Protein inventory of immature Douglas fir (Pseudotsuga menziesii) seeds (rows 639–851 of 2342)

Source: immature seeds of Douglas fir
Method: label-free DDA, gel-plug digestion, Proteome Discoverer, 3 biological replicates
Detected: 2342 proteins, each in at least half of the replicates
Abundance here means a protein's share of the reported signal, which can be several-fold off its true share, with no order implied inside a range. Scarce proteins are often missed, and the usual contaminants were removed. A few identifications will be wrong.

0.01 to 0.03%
gene_or_accession	description
PSME_00000075-RA	alpha-mannosidase-like
PSME_00000112-RA	oligouridylate-binding protein 1-like isoform X2
PSME_00000116-RA	YTH domain-containing family protein 1 isoform X1
PSME_00000183-RA	eukaryotic translation initiation factor 2 subunit 3-like
PSME_00000267-RA	xylose isomerase
PSME_00000392-RA	copper transport protein ATX1-like
PSME_00000477-RA	chaperone protein ClpB1
PSME_00000547-RA	glycine cleavage system H protein 2, mitochondrial
PSME_00000549-RA	proline iminopeptidase
PSME_00000764-RA	carbamoyl-phosphate synthase large chain, chloroplastic-like
PSME_00000862-RA	glutathione S-transferase L3-like isoform X1
PSME_00000864-RA	glutathione S-transferase L3-like isoform X1
PSME_00000976-RA	hsp70-binding protein 1-like
PSME_00001044-RA	topless-related protein 1 isoform X1
PSME_00001167-RA	LOW QUALITY PROTEIN: 3-isopropylmalate dehydratase large subunit-like
PSME_00001168-RA	3-isopropylmalate dehydratase large subunit
PSME_00001293-RA	protein FLX-like 2
PSME_00001425-RA	short-chain dehydrogenase/reductase family protein
PSME_00001540-RA	adenylosuccinate synthetase, chloroplastic-like
PSME_00001556-RA	not_annotated
PSME_00001649-RA	vesicle-fusing ATPase-like isoform X1
PSME_00001725-RA	cystathionine beta-lyase, putative
PSME_00001918-RA	serine/threonine-protein phosphatase 2A 65 kDa regulatory subunit A beta isoform
PSME_00002140-RA	actin
PSME_00002205-RA	asparagine--tRNA ligase, cytoplasmic 1-like
PSME_00002215-RA	clathrin light chain 2
PSME_00002229-RA	60S ribosomal protein L13a-4
PSME_00002432-RA	ATPase family AAA domain-containing protein 3-like
PSME_00002465-RA	acetylornithine deacetylase-like
PSME_00002466-RA	acetylornithine deacetylase-like
PSME_00002746-RA	DEAD-box ATP-dependent RNA helicase 38-like
PSME_00003878-RA	sucrose synthase 3-like
PSME_00004353-RA	ATP-dependent 6-phosphofructokinase 5, chloroplastic-like isoform X1
PSME_00004438-RA	aminopeptidase M1
PSME_00004761-RA	salicylate carboxymethyltransferase
PSME_00005196-RA	catalase isozyme 1-like
PSME_00005341-RA	chaperone protein ClpB1
PSME_00005541-RA	14-3-3-like protein D
PSME_00005642-RA	probable phospholipid hydroperoxide glutathione peroxidase
PSME_00005757-RA	3-ketoacyl-CoA reductase 1 isoform 1
PSME_00005856-RA	60S ribosomal protein L8
PSME_00005876-RA	protein transport protein SEC31 homolog B
PSME_00005921-RA	isoleucyl-tRNA synthetase family protein
PSME_00006154-RA	probable Xaa-Pro aminopeptidase P isoform X2
PSME_00006155-RA	probable Xaa-Pro aminopeptidase P
PSME_00006299-RA	methylthioribose kinase
PSME_00006600-RA	protein transport protein SEC16B homolog
PSME_00006612-RA	polypyrimidine tract-binding protein homolog 3-like isoform X1
PSME_00006706-RA	acyl-coenzyme A oxidase 4, peroxisomal
PSME_00006858-RA	protein argonaute 4B
PSME_00006978-RA	nucleolin
PSME_00007036-RA	serpin-ZX
PSME_00007301-RA	60S ribosomal protein L35a-3-like
PSME_00007616-RA	40S ribosomal protein SA
PSME_00007653-RA	40S ribosomal protein S19-3
PSME_00007835-RA	thioredoxin H-type-like
PSME_00007869-RA	isocitrate lyase
PSME_00008030-RA	17.1 kDa class II heat shock protein-like
PSME_00008062-RA	actin-depolymerizing factor 7-like
PSME_00008063-RA	coatomer subunit beta-1
PSME_00008213-RA	histone H2A.1
PSME_00008600-RA	glucosidase 2 subunit beta isoform X1
PSME_00009208-RA	serine--tRNA ligase isoform X2
PSME_00009333-RA	UBP1-associated protein 2B-like
PSME_00009588-RA	acyl-CoA-binding domain-containing protein 4-like isoform X2
PSME_00009881-RA	glucose-6-phosphate 1-dehydrogenase, cytoplasmic isoform
PSME_00011241-RA	polyadenylate-binding protein RBP45-like isoform X1
PSME_00011337-RA	stomatin-like protein 2, mitochondrial
PSME_00011338-RA	stomatin-like protein 2, mitochondrial
PSME_00011516-RA	Strictosidine synthase-like 3
PSME_00011536-RA	26S proteasome non-ATPase regulatory subunit 7 homolog A
PSME_00011739-RA	outer envelope protein 64, mitochondrial
PSME_00012043-RA	aldose 1-epimerase family protein
PSME_00012237-RA	NADPH--cytochrome P450 reductase-like
PSME_00012693-RA	putative proline--tRNA ligase C19C7.06
PSME_00012845-RA	60S ribosomal protein L7a
PSME_00012872-RA	Copper ion binding isoform 1
PSME_00013355-RA	threonine--tRNA ligase, mitochondrial
PSME_00013419-RA	dirigent protein 22-like
PSME_00013626-RA	Coatomer subunit delta
PSME_00013995-RA	Methylenetetrahydrofolate reductase family protein
PSME_00014265-RA	dnaJ protein ERDJ3B-like isoform X2
PSME_00014843-RA	SKP1-like protein 1A
PSME_00015026-RA	UDP-glucuronic acid decarboxylase 5
PSME_00015272-RA	DNA-binding family protein
PSME_00015327-RA	coatomer subunit beta'-2
PSME_00015334-RA	probable mannitol dehydrogenase isoform X2
PSME_00016010-RA	phosphoserine aminotransferase 1, chloroplastic-like
PSME_00016110-RA	ruBisCO large subunit-binding protein subunit alpha
PSME_00016260-RA	chaperone protein ClpB1
PSME_00016809-RA	pyruvate dehydrogenase E1 component subunit alpha, mitochondrial
PSME_00017126-RA	polyadenylation and cleavage factor homolog 4
PSME_00017628-RA	H/ACA ribonucleoprotein complex subunit 2-like protein
PSME_00017878-RA	KH domain-containing protein At5g56140 isoform X1
PSME_00018317-RA	protein TOC75-3, chloroplastic
PSME_00018420-RA	pentatricopeptide repeat-containing protein At1g26460, mitochondrial
PSME_00018524-RA	Chain A family protein
PSME_00018807-RA	lipoxygenase isoform X1
PSME_00018920-RA	2-oxoglutarate dehydrogenase, mitochondrial-like
PSME_00018921-RA	2-oxoglutarate dehydrogenase, mitochondrial
PSME_00019362-RA	ubiquitin carboxyl-terminal hydrolase isozyme L3 isoform X1
PSME_00019907-RA	LOW QUALITY PROTEIN: probable nucleoredoxin 1
PSME_00020125-RA	uricase-2
PSME_00020464-RA	phosphoglycerate kinase
PSME_00020560-RA	flowering time control protein FCA isoform X4
PSME_00020701-RA	60S ribosomal protein L14-1
PSME_00020927-RA	glycine-rich RNA-binding protein RZ1A-like
PSME_00021429-RA	dihydroxy-acid dehydratase, chloroplastic
PSME_00021596-RA	U1 small nuclear ribonucleoprotein A-like isoform X1
PSME_00021751-RA	putative methyltransferase DDB_G0268948
PSME_00021832-RA	casein kinase I isoform delta-like isoform X1
PSME_00022177-RA	4-coumarate--CoA ligase 2 isoform X1
PSME_00022344-RA	phenylalanine ammonia-lyase-like
PSME_00022451-RA	adenosylhomocysteinase
PSME_00022590-RA	probable glutathione S-transferase parC
PSME_00022740-RA	ABC transporter E family member 2 isoform X1
PSME_00022879-RA	myosin heavy chain, skeletal muscle
PSME_00024130-RA	mannosylglycoprotein endo-beta-mannosidase-like
PSME_00024386-RA	E3 ubiquitin-protein ligase ORTHRUS 2 isoform X1
PSME_00024428-RA	E3 ubiquitin-protein ligase UPL2
PSME_00025090-RA	probable L-ascorbate peroxidase 4-like
PSME_00025958-RA	sucrose-phosphatase 2-like
PSME_00026116-RA	NADH dehydrogenase
PSME_00026715-RA	10 kDa chaperonin-like
PSME_00026950-RA	acetyl-CoA acetyltransferase, cytosolic 1
PSME_00027238-RA	plant UBX domain-containing protein 8-like
PSME_00027296-RA	ATP-dependent Clp protease proteolytic subunit 5, chloroplastic-like isoform X1
PSME_00027719-RA	uv excision repair protein rad23, putative
PSME_00028000-RA	thioredoxin H-type-like
PSME_00028352-RA	seed biotin-containing protein SBP65
PSME_00028525-RA	bifunctional protein FolD 4, chloroplastic isoform X1
PSME_00028543-RA	UPF0160 protein C694.04c
PSME_00028587-RA	GDP-mannose-3',5'-epimerase
PSME_00028723-RA	polyadenylate-binding protein 5
PSME_00028857-RA	Soluble inorganic pyrophosphatase
PSME_00031180-RA	ABC transporter E family member 2
PSME_00031639-RA	zinc finger CCCH domain-containing protein 14-like
PSME_00031818-RA	26S proteasome non-ATPase regulatory subunit 4 homolog
PSME_00032043-RA	Mitochondrial ATP synthase subunit G protein
PSME_00032248-RA	probable mannitol dehydrogenase
PSME_00032253-RA	soluble inorganic pyrophosphatase 1 isoform X1
PSME_00032790-RA	formate--tetrahydrofolate ligase-like
PSME_00032798-RA	small nuclear ribonucleoprotein Sm D3-like
PSME_00033236-RA	NADH dehydrogenase
PSME_00033280-RA	importin alpha, putative
PSME_00035333-RA	NADH--cytochrome b5 reductase 1-like
PSME_00036730-RA	glutamate dehydrogenase 1
PSME_00037181-RA	programmed cell death protein 4
PSME_00037656-RA	31 kDa ribonucleoprotein, chloroplastic-like
PSME_00037724-RA	malate dehydrogenase, chloroplastic
PSME_00037936-RA	BAG family molecular chaperone regulator 7-like
PSME_00037997-RA	Multiprotein bridging factor 1B
PSME_00039771-RA	eukaryotic translation initiation factor 2 subunit alpha-like
PSME_00039822-RA	proteasome subunit beta type-3
PSME_00040367-RA	U2 small nuclear ribonucleoprotein A' isoform X2
PSME_00040846-RA	2-oxoacid-dependent dioxygenase
PSME_00040861-RA	superoxide dismutase
PSME_00040896-RA	NADH dehydrogenase
PSME_00040999-RA	RAN GTPase-activating protein 2
PSME_00042409-RA	60S ribosomal protein L7-2
PSME_00042482-RA	erlin-2-B
PSME_00042587-RA	2-alkenal reductase (NADP(+)-dependent)-like
PSME_00042690-RA	calcium sensing receptor, chloroplastic
PSME_00043255-RA	probable polyamine oxidase 5
PSME_00044004-RA	nitrogen regulatory protein P-II homolog
PSME_00044176-RA	putative UDP-rhamnose:rhamnosyltransferase 1
PSME_00045008-RA	2-methylene-furan-3-one reductase-like
PSME_00046202-RA	histone H2A variant
PSME_00046428-RA	cinnamoyl-CoA reductase 1
PSME_00047208-RA	glycine-rich RNA-binding protein 3, mitochondrial
PSME_00047699-RA	probable sarcosine oxidase
PSME_00047906-RA	ferredoxin--NADP reductase, putative
PSME_00048317-RA	1-Cys peroxiredoxin PER1
PSME_00048528-RA	probable inactive purple acid phosphatase 29-like isoform X1
PSME_00049163-RA	glycine-rich RNA-binding protein blt801-like
PSME_00051057-RA	albumin-2 protein
PSME_00053443-RA	2-Cys peroxiredoxin BAS1, chloroplastic
PSME_00053512-RA	3-oxo-Delta(4,5)-steroid 5-beta-reductase
PSME_00055567-RA	ruvB-like 2
PSME_00055596-RA	glycine-rich RNA-binding protein 7-like
PSME_00057090-RA	fasciclin-like arabinogalactan protein 8

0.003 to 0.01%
id	description
PSME_00000575-RA	anthranilate synthase alpha subunit 2, chloroplastic isoform X2
PSME_00000788-RA	
PSME_00002244-RA	Localized to the inner membrane of the chloroplast
PSME_00005953-RA	serine hydroxymethyltransferase, mitochondrial
PSME_00011872-RA	Fatty acid biosynthesis 1 isoform 1
PSME_00012606-RA	NAP1-related protein 2-like
PSME_00013276-RA	Glutathione synthetase 2 isoform 1
PSME_00014107-RA	chaperone protein ClpB3, chloroplastic
PSME_00015568-RA	4-coumarate--CoA ligase 2
PSME_00017914-RA	acyl-CoA-binding domain-containing protein 4-like isoform X3
PSME_00018611-RA	splicing factor U2AF-associated protein 2 isoform X1
PSME_00019311-RA	nicotinate phosphoribosyltransferase isoform X2
PSME_00019358-RA	allene oxide cyclase 2, chloroplastic
PSME_00019422-RA	33 kDa ribonucleoprotein, chloroplastic
PSME_00021535-RA	aspartate-semialdehyde dehydrogenase
PSME_00023024-RA	protein BOBBER 1
PSME_00023993-RA	Ras-related protein RABE1c
PSME_00031570-RA	MLP-like protein 423
PSME_00033311-RA	eukaryotic translation initiation factor 3 subunit K
PSME_00033495-RA	peptidyl-prolyl cis-trans isomerase FKBP15-1-like
PSME_00035895-RA	isocitrate dehydrogenase
PSME_00039500-RA	inosine-5'-monophosphate dehydrogenase 2
PSME_00039708-RA	
PSME_00042086-RA	proton pump-interactor 1
PSME_00043776-RA	heme-binding protein 2
PSME_00046482-RA	phosphoenolpyruvate carboxylase 4 isoform X2
PSME_00048801-RA	probable bifunctional methylthioribulose-1-phosphate dehydratase/enolase-phosphatase E1 1 isoform X2
PSME_00052218-RA	probable polygalacturonase non-catalytic subunit JP650
PSME_00053840-RA	60S ribosomal protein L31
PSME_00055816-RA	
PSME_00056127-RA	acetyl-CoA carboxylase beta subunit (chloroplast)
PSME_00056457-RA	